## Macaca fascicularis DLG1, Discs large MAGUK scaffold protein 1 [A0A2K5TR74]

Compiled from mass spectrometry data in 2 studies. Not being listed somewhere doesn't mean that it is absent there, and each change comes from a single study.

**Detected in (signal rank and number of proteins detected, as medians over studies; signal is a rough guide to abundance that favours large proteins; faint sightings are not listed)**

* cerebral cortex  no. 780 of 5300 (1 study)
* spinal cord  no. 1000 of 5200 (1 study)

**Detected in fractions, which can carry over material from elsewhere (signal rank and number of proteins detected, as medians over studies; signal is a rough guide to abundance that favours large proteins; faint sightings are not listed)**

* cerebral cortex, synaptosomes  no. 500 of 7900 (1 study)